# Defensin-like protein 205 (At3g05730), Arabidopsis thaliana

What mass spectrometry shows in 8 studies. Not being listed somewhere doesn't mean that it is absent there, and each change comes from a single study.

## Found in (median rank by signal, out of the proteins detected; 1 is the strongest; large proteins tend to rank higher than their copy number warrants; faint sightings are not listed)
  leaf epidermis: #1300 of 3700 (1 study)
  leaf: #1800 of 3500 (4 studies, 1500 to 2300)
  leaf epidermis (Arabidopsis thaliana with Fusarium graminearum): #2300 of 3600 (1 study)

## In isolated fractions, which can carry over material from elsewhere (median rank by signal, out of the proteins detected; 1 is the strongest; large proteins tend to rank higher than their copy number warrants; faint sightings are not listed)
  leaf, apoplastic fluid: #100 of 1300 (1 study)

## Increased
  Arabidopsis thaliana Col-0 plants; carbon starvation vs control with carbon: 4.5× (n=4)
  Arabidopsis thaliana Col-0 plants; nitrogen starvation vs control with nitrogen: 3.9× (n=4)
  Arabidopsis thaliana plants; carbon starvation vs control with carbon, in atg5 knockout: 3.7× (n=4)
  Arabidopsis thaliana plants; carbon starvation vs control with carbon, in atg8 nine-gene mutant: 7.3× (n=4)
  Arabidopsis thaliana plants; nitrogen starvation vs control with nitrogen, in atg8 nine-gene mutant: 2.1× (n=4)

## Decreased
  8-day-old dark-grown seedlings of Arabidopsis thaliana; lon1-1 mutant vs wild type Col-0: 2.2× (n=3)
  whole Arabidopsis thaliana plants; var1-1 mutant vs wild type, under cold stress at 12 °C: 2.2× (n=3)